== RPL35A Large ribosomal subunit protein eL33, Homo sapiens (entries 1 to 290 of 1160) ==

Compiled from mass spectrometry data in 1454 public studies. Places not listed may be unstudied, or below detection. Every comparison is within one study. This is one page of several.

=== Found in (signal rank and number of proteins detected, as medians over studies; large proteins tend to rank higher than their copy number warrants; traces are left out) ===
VL-17A cells [no. 39 of 6100 (1 study)]
rectal cancer [no. 42 of 4000 (1 study)]
limbal epithelial stem cells [no. 64 of 4100 (1 study)]
Merkel cell carcinoma xenograft tumor (Homo sapiens with Mus musculus) [no. 110 of 11000 (1 study)]
vertebra bone marrow [no. 89 of 5400 (1 study)]
skin tumor [no. 100 of 6500 (1 study)]
neural progenitor cells [no. 100 of 6500 (4 studies, 40 to 580)]
telencephalic organoids [no. 110 of 5900 (1 study)]
double-positive cells [no. 110 of 5800 (1 study)]
neurons [no. 120 of 5800 (1 study)]
pelvis bone marrow [no. 120 of 5500 (1 study)]
imBMEP-A cells [no. 95 of 3500 (1 study)]
prostate cancer cells [no. 140 of 7100 (3 studies, 130 to 360)]
kidney endothelial cells [no. 150 of 8500 (1 study)]
trophectoderm-like cells [no. 160 of 8600 (1 study)]
blood outgrowth endothelial cells [no. 170 of 8300 (1 study)]
articular chondrocytes [no. 160 of 7200 (1 study)]
hematopoietic stem cells [no. 110 of 3500 (1 study)]
microglia [no. 160 of 7200 (1 study)]
endothelial colony forming cells [no. 170 of 8300 (1 study)]
SNU-423 cells [no. 150 of 6600 (1 study)]
A431 cells [no. 170 of 7900 (3 studies, 120 to 210)]
brain endothelial cells [no. 180 of 8500 (1 study)]
143B cells [no. 130 of 4500 (1 study)]
head and neck squamous cell carcinoma tumor [no. 200 of 9200 (1 study)]
BLM cells [no. 190 of 7700 (1 study)]
H1792 cells [no. 120 of 2900 (1 study)]
lung endothelial cells [no. 200 of 8500 (1 study)]
SK-MEL-147 cells [no. 200 of 8000 (1 study)]
CD8+ CAR-T cells [no. 180 of 6400 (1 study)]
liver endothelial cells [no. 210 of 8400 (1 study)]
SK-HEP-1 cells [no. 140 of 3600 (1 study)]
colon goblet cells [no. 190 of 6800 (1 study)]
iPSC-derived cardioids [no. 160 of 4600 (1 study)]
RCC4 cells [no. 190 of 6300 (1 study)]
LNCaP AI cells [no. 200 of 6700 (1 study)]
pericytes [no. 200 of 6500 (1 study)]
RD cells [no. 220 of 7700 (2 studies, 200 to 240)]
QBI-293 cells [no. 210 of 7000 (1 study)]
skull bone marrow [no. 170 of 4300 (1 study)]
KCNR cells [no. 250 of 8700 (1 study)]
Huh7 cells (Homo sapiens with MERS coronavirus) [no. 220 of 6900 (1 study)]
medulloblastoma tumor [no. 240 of 8300 (1 study)]
SiHa cells (Homo sapiens with Human papillomavirus type 16) [no. 170 of 3900 (1 study)]
HT-1080 cells [no. 190 of 5000 (5 studies, 62 to 520)]
cardiac endothelial cells [no. 250 of 8400 (1 study)]
valve interstitial cells [no. 240 of 7600 (1 study)]
EGI-1 cells [no. 220 of 5800 (1 study)]
LN-18 cells [no. 140 of 2300 (1 study)]
fibroblasts (Homo sapiens with Human betaherpesvirus 5) [no. 240 of 6900 (1 study)]
lymphoma cell lines [no. 280 of 9100 (1 study)]
SCC-25 cells [no. 170 of 3300 (1 study)]
Flp-In 293 cells [no. 260 of 7700 (1 study)]
CD4+ CAR-T cells [no. 220 of 5100 (1 study)]
gastric cancer cell lines [no. 270 of 7500 (1 study)]
aortic smooth muscle cells [no. 220 of 5300 (1 study)]
HEL cells [no. 230 of 5500 (1 study)]
LP-1 cells [no. 280 of 8100 (1 study)]
HAP1 cells [no. 260 of 7000 (12 studies, middle half 200 to 620)]
KM12L4a cells [no. 240 of 5600 (1 study)]
NBL-S cells [no. 200 of 3900 (1 study)]
hESC-derived organoids [no. 270 of 7200 (1 study)]
HPNE cells [no. 230 of 4900 (1 study)]
epithelial cells [no. 170 of 2900 (1 study)]
NLF cells [no. 200 of 3600 (1 study)]
H1299 cells [no. 280 of 7300 (3 studies, 220 to 440)]
olfactory mucosa [no. 190 of 3300 (1 study)]
293T cells (Homo sapiens with Severe acute respiratory syndrome coronavirus 2) [no. 290 of 7600 (1 study)]
OCI cells [no. 180 of 2900 (1 study)]
DAOY cells [no. 260 of 5900 (2 studies, 180 to 330)]
intestine [no. 170 of 2600 (1 study)]
iPSC-derived cardiac cells [no. 280 of 6800 (1 study)]
colorectal adenoma [no. 240 of 5200 (2 studies, 190 to 300)]
mobilized peripheral blood CD34+ cells [no. 310 of 8300 (1 study)]
OPM-2 cells [no. 310 of 8100 (1 study)]
HLE-B3 cells [no. 230 of 4600 (1 study)]
BJ-5ta cells [no. 280 of 6400 (1 study)]
A549 cells (Homo sapiens with Influenza A virus) [no. 290 of 7100 (4 studies, 200 to 710)]
Huh7 xenograft tumor (Homo sapiens with Mus musculus) [no. 230 of 4400 (1 study)]
MV4-11 cells [no. 280 of 6300 (6 studies, 180 to 650)]
HFFF2 cells (Homo sapiens with Human betaherpesvirus 5) [no. 290 of 6800 (1 study)]
MelJuSo cells [no. 250 of 5000 (2 studies, 200 to 300)]
melanoma tumor [no. 180 of 2700 (1 study)]
NCI-H23 cells [no. 260 of 5400 (2 studies, 240 to 290)]
cultured cancer cells [no. 330 of 8300 (1 study)]
OVCAR-3 cells [no. 310 of 7300 (3 studies, 110 to 390)]
aortic endothelial cells [no. 290 of 6100 (2 studies, 210 to 370)]
MAST109 cells [no. 340 of 8700 (1 study)]
iPSC-derived cardiomyocyte differentiation culture [no. 240 of 4400 (1 study)]
leukemic stem/progenitor cells [no. 330 of 7800 (1 study)]
epidermis of skin equivalent [no. 220 of 3700 (1 study)]
low-grade serous ovarian carcinoma cell lines [no. 280 of 5500 (1 study)]
HaCaT cells (Homo sapiens with Human alphaherpesvirus 1) [no. 280 of 5800 (1 study)]
PEO1 cells [no. 300 of 6300 (1 study)]
SK-MEL-28 cells [no. 320 of 7000 (2 studies, 210 to 420)]
Ishikawa cells [no. 280 of 5400 (2 studies, 210 to 340)]
pancreatic islets [no. 260 of 4700 (3 studies, 84 to 1200)]
exocrine pancreas parenchyma [no. 190 of 2500 (1 study)]
stratum corneum [no. 230 of 3500 (1 study)]
Calu-3 cells [no. 330 of 7400 (2 studies, 140 to 520)]
OV81.2 cells [no. 330 of 7200 (1 study)]
pancreas [no. 230 of 3600 (6 studies, 55 to 500)]
SK-MEL-2 cells [no. 320 of 6600 (1 study)]
SH-SY5Y cells [no. 340 of 7300 (14 studies, middle half 240 to 410)]
Hep3B2.1-7 cells [no. 320 of 6600 (1 study)]
OV231 cells [no. 340 of 7200 (1 study)]
skin organoid epidermis [no. 340 of 7100 (1 study)]
exocrine pancreas [no. 310 of 5800 (2 studies, 120 to 490)]
HD-MB03 cells [no. 260 of 4300 (2 studies, 200 to 340)]
JeKo-1 cells [no. 300 of 5500 (1 study)]
Mast97 cells [no. 380 of 8700 (1 study)]
intermediate monocytes [no. 260 of 4100 (1 study)]
iPSC-derived astrocytes [no. 340 of 6800 (4 studies, 110 to 480)]
BE(2)-C cells [no. 300 of 5400 (2 studies, 230 to 380)]
liver sinusoidal endothelial cells [no. 340 of 6800 (1 study)]
lung adenocarcinoma cells [no. 310 of 5600 (3 studies, 170 to 320)]
blastocyst [no. 320 of 5800 (1 study)]
MD55A3 cells [no. 360 of 7700 (1 study)]
SaOS-2 cells [no. 310 of 5400 (2 studies, 190 to 420)]
LS180 cells [no. 440 of 11000 (1 study)]
SGBS preadipocytes [no. 210 of 2600 (1 study)]
HSC-6 cells [no. 240 of 3200 (1 study)]
CuFi-5 cells [no. 250 of 3700 (1 study)]
pancreatic cancer cells [no. 330 of 6300 (3 studies, 270 to 530)]
AGS cells [no. 310 of 5300 (3 studies, 240 to 930)]
midbrain organoids [no. 340 of 6300 (1 study)]
skull [no. 280 of 4200 (2 studies, 190 to 370)]
Ramos cells [no. 290 of 4500 (5 studies, 180 to 510)]
T-REx-293 cells [no. 360 of 7100 (2 studies, 180 to 540)]
Jurkat cells [no. 320 of 5600 (19 studies, middle half 200 to 530)]
fibroblasts (Homo sapiens with human cytomegalovirus) [no. 350 of 6600 (1 study)]
iPSC-derived astrocytes (Homo sapiens with JC polyomavirus) [no. 380 of 7600 (1 study)]
SCC61 cells [no. 250 of 3300 (1 study)]
T cells [no. 270 of 3700 (7 studies, 160 to 670)]
patient-derived tumoroids [no. 360 of 6600 (1 study)]
B-ALL cells [no. 190 of 1800 (1 study)]
intestinal organoid monolayers (Homo sapiens with microbial community) [no. 360 of 6300 (1 study)]
luminal progenitor cells [no. 340 of 5800 (1 study)]
LPS141 cells [no. 370 of 6600 (1 study)]
BT-549 cells [no. 350 of 5900 (4 studies, 190 to 580)]
pericytes (Homo sapiens with Human immunodeficiency virus 1 with Severe acute respiratory syndrome coronavirus 2) [no. 360 of 6500 (1 study)]
HT-29 cells [no. 380 of 7100 (6 studies, 180 to 1100)]
Panc 10.05 cells [no. 340 of 5500 (1 study)]
HFFF2 cells [no. 370 of 6700 (1 study)]
VCaP cells [no. 360 of 6300 (2 studies, 140 to 580)]
urothelial cells (Homo sapiens with BK polyomavirus) [no. 400 of 7500 (1 study)]
transplanted colon organoids [no. 310 of 4700 (1 study)]
HMEC-1 cells [no. 260 of 3300 (1 study)]
SEM cells [no. 420 of 8100 (1 study)]
HEK293 Flp-In cells [no. 420 of 8400 (1 study)]
THP-1 cells (Homo sapiens with Semliki Forest virus) [no. 320 of 4900 (1 study)]
mesangial cells [no. 380 of 6800 (1 study)]
urothelial cells [no. 400 of 7500 (1 study)]
OKF6/TERT1 cells [no. 300 of 4100 (1 study)]
K562 cells [no. 370 of 6100 (21 studies, middle half 260 to 830)]
pelvis [no. 350 of 5400 (1 study)]
choroid plexus organoids [no. 370 of 6300 (1 study)]
U1 cells (Homo sapiens with Human immunodeficiency virus 1) [no. 380 of 6400 (1 study)]
bronchial epithelial cells [no. 290 of 3700 (3 studies, 270 to 1200)]
A2780 cells [no. 370 of 6100 (4 studies, 150 to 890)]
nasal epithelium ALI culture (Homo sapiens with Severe acute respiratory syndrome coronavirus 2) [no. 310 of 4300 (1 study)]
differentiated neural progenitor cells [no. 370 of 5900 (1 study)]
SW480 cells [no. 390 of 6500 (9 studies, middle half 270 to 910)]
A375 cells [no. 360 of 5500 (15 studies, middle half 240 to 970)]
umbilical vein endothelial cells [no. 310 of 4100 (6 studies, 200 to 630)]
ovarian tumor [no. 420 of 7300 (3 studies, 280 to 760)]
IMR-90 cells [no. 430 of 7500 (1 study)]
iPSC-derived midbrain progenitor cells [no. 400 of 6700 (1 study)]
oral squamous cell carcinoma [no. 340 of 4600 (1 study)]
teratoma [no. 290 of 3400 (1 study)]
H441 cells [no. 430 of 7600 (3 studies, 240 to 580)]
Huh7 cells [no. 420 of 6900 (13 studies, middle half 310 to 540)]
intervertebral disc (Homo sapiens with Mycobacterium tuberculosis) [no. 190 of 1400 (1 study)]
nasal epithelium ALI culture [no. 330 of 4300 (1 study)]
AC16 cells [no. 410 of 6500 (2 studies, 170 to 650)]
KM12 cells [no. 380 of 5500 (2 studies, 300 to 450)]
SW620 cells [no. 410 of 6500 (5 studies, 240 to 960)]
bone marrow [no. 320 of 3800 (2 studies, 270 to 360)]
WM239A cells [no. 440 of 7200 (1 study)]
hepatic stellate cells [no. 410 of 6400 (1 study)]
bone marrow plasma cells [no. 360 of 4900 (2 studies, 280 to 450)]
renal proximal tubular epithelial cells [no. 450 of 7500 (1 study)]
PSN1 cells [no. 490 of 8900 (1 study)]
dermal fibroblasts [no. 380 of 5300 (10 studies, middle half 290 to 670)]
HEK293 cells [no. 400 of 5900 (49 studies, middle half 240 to 560)]
SD-1 cells [no. 400 of 5700 (1 study)]
Burkitt lymphoma tumor [no. 370 of 4900 (1 study)]
prostate cancer organoids [no. 440 of 7100 (1 study)]
OMM2.3 cells [no. 300 of 3300 (1 study)]
renal proximal tubular epithelial cells (Homo sapiens with BK polyomavirus) [no. 460 of 7500 (1 study)]
cytotrophoblast progenitor cells [no. 290 of 2900 (1 study)]
SK-N-BE(2) cells [no. 430 of 6600 (2 studies, 150 to 710)]
Purkinje cells [no. 310 of 3400 (1 study)]
lung [no. 360 of 4400 (6 studies, 210 to 1500)]
mature scar [no. 200 of 1400 (1 study)]
breast cell lines [no. 260 of 2300 (1 study)]
NT2-D1 cells [no. 370 of 4800 (1 study)]
neural stem cells [no. 490 of 8400 (2 studies, 160 to 830)]
Huh7 cells (Homo sapiens with Severe acute respiratory syndrome coronavirus 2) [no. 420 of 5900 (2 studies, 330 to 500)]
N/TERT-1 keratinocytes [no. 450 of 6900 (1 study)]
C3A cells [no. 320 of 3400 (1 study)]
OCI-AML3 cells [no. 360 of 4300 (3 studies, 290 to 700)]
colon [no. 360 of 4300 (9 studies, middle half 250 to 510)]
iPSC-derived midbrain dopaminergic neurons [no. 450 of 6800 (2 studies, 160 to 750)]
spleen [no. 310 of 3200 (1 study)]
ChiPS4 cells [no. 340 of 3900 (1 study)]
stem cell-derived cerebral organoids [no. 420 of 5600 (1 study)]
1321N1 cells [no. 580 of 11000 (1 study)]
SeAx cells [no. 330 of 3500 (1 study)]
HFFF-TERT fibroblasts [no. 460 of 6900 (2 studies, 410 to 520)]
MCF10A cells [no. 330 of 3400 (11 studies, middle half 160 to 360)]
MDA-MB-415 cells [no. 360 of 4000 (1 study)]
adrenal gland [no. 450 of 6300 (3 studies, 420 to 1500)]
lung microvascular endothelial cells [no. 380 of 4600 (1 study)]
stem cell-derived islets [no. 390 of 4700 (1 study)]
pericytes (Homo sapiens with Severe acute respiratory syndrome coronavirus 2) [no. 460 of 6500 (1 study)]
dermal lymphatic endothelial cells [no. 390 of 4600 (1 study)]
induced hepatocytes [no. 440 of 5900 (1 study)]
NCI-H292 cells [no. 440 of 6000 (1 study)]
HEK293T cells [no. 420 of 5200 (45 studies, middle half 290 to 800)]
RMG-1 cells [no. 290 of 2500 (1 study)]
melanoma [no. 500 of 7300 (3 studies, 210 to 940)]
A549 cells [no. 460 of 6200 (28 studies, middle half 250 to 810)]
HFFF-TERT fibroblasts (Homo sapiens with Vaccinia virus) [no. 480 of 6900 (2 studies, 420 to 550)]
vertebra [no. 450 of 5700 (1 study)]
SUM159PT cells [no. 440 of 5600 (4 studies, 120 to 1300)]
diffuse intrinsic pontine glioma cells [no. 300 of 2600 (1 study)]
gastric tumor tissue immune cells [no. 240 of 1600 (1 study)]
OECM-1 cells [no. 490 of 6700 (1 study)]
astrocytes (Homo sapiens with Human immunodeficiency virus 1 with Severe acute respiratory syndrome coronavirus 2) [no. 450 of 5600 (1 study)]
pancreatic neuroendocrine neoplasm [no. 500 of 7000 (1 study)]
293T cells [no. 440 of 5400 (2 studies, 290 to 600)]
pancreatic stellate cells [no. 310 of 2600 (2 studies, 260 to 370)]
MOLM-13 cells [no. 530 of 7600 (2 studies, 370 to 680)]
NCI-H1975 cells [no. 450 of 5500 (2 studies, 180 to 720)]
tonsil [no. 430 of 5000 (1 study)]
SUP-T1 cells [no. 320 of 2700 (2 studies, 210 to 420)]
HK-2 cells [no. 420 of 4600 (2 studies, 160 to 670)]
H460 cells [no. 430 of 4800 (2 studies, 390 to 460)]
SK-N-SH cells (Homo sapiens with West Nile virus) [no. 350 of 3200 (1 study)]
HCT-15 cells [no. 480 of 5900 (2 studies, 160 to 790)]
fibroblasts [no. 470 of 5700 (6 studies, 250 to 790)]
MM.1S cells [no. 470 of 5600 (8 studies, middle half 350 to 720)]
HepG2 cells [no. 490 of 6000 (20 studies, middle half 310 to 940)]
astrocytes [no. 400 of 4000 (3 studies, 330 to 460)]
cardiac microtissue [no. 360 of 3300 (1 study)]
HEK293A cells [no. 420 of 4400 (1 study)]
CHP-212 cells [no. 280 of 1900 (1 study)]
astrocytes (Homo sapiens with Severe acute respiratory syndrome coronavirus 2) [no. 480 of 5600 (1 study)]
CD4+CCR6+ T cells [no. 450 of 5000 (1 study)]
gingival fibroblasts (Homo sapiens with Human alphaherpesvirus 1) [no. 460 of 5200 (1 study)]
JHOC-5 cells [no. 530 of 6900 (2 studies, 390 to 670)]
embryonic stem cells [no. 540 of 7100 (6 studies, 49 to 880)]
gastric tumor tissue [no. 250 of 1500 (1 study)]
induced pluripotent stem cells [no. 540 of 7000 (20 studies, middle half 300 to 930)]
metastatic pancreatic ductal adenocarcinoma tumor [no. 540 of 7000 (1 study)]
MIA PaCa-2 cells [no. 460 of 5100 (13 studies, middle half 310 to 640)]
HCT116 cells [no. 480 of 5400 (32 studies, middle half 340 to 740)]
U251 cells [no. 480 of 5400 (3 studies, 160 to 700)]
AML blasts [no. 490 of 5800 (2 studies, 270 to 710)]
myoblasts (Homo sapiens with Zika virus) [no. 370 of 3300 (1 study)]
Huh7 cells (Homo sapiens with SARS coronavirus) [no. 520 of 6500 (1 study)]
cultured adipocytes [no. 510 of 6000 (1 study)]
Ewing sarcoma cells [no. 560 of 7300 (1 study)]
neuroepithelial stem cells [no. 380 of 3200 (1 study)]
MNT-1 cells [no. 500 of 5800 (2 studies, 190 to 810)]
amniotic fluid cells [no. 340 of 2700 (1 study)]
honeycomb cyst airway [no. 390 of 3500 (1 study)]
OE33 cells [no. 450 of 4600 (2 studies, 300 to 600)]
lung airway cells [no. 260 of 1500 (1 study)]
LS174T cells [no. 460 of 4700 (2 studies, 410 to 510)]
SK-OV-3 cells [no. 440 of 4400 (4 studies, 320 to 920)]
kidney tubular epithelial cells [no. 640 of 9200 (1 study)]
CD8+ T cells [no. 340 of 2600 (3 studies, 270 to 1100)]
HFF-1 cells [no. 460 of 4700 (4 studies, 250 to 890)]
T24 cells [no. 440 of 4400 (4 studies, 57 to 1200)]
hTERT RPE-1 cells [no. 570 of 7100 (3 studies, 370 to 1200)]
A-498 cells [no. 490 of 5300 (2 studies, 420 to 570)]
iPSC-derived dopaminergic neurons [no. 630 of 8800 (1 study)]
pheochromocytoma cells [no. 410 of 3600 (1 study)]
LGG275 astrocytoma cells [no. 500 of 5300 (1 study)]
A549-ACE2 cells [no. 510 of 5700 (3 studies, 350 to 570)]
ES-2 cells [no. 470 of 4800 (1 study)]
thyroid gland [no. 430 of 4000 (3 studies, 170 to 1900)]
meibomian gland carcinoma cells [no. 420 of 3800 (1 study)]
HSMM-C3 cells [no. 440 of 4100 (1 study)]
SW1463 cells [no. 640 of 8600 (1 study)]
DLD-1 cells [no. 430 of 3800 (9 studies, middle half 350 to 640)]
RKO cells [no. 500 of 5200 (9 studies, middle half 380 to 820)]
adipose-derived stem cells [no. 390 of 3100 (1 study)]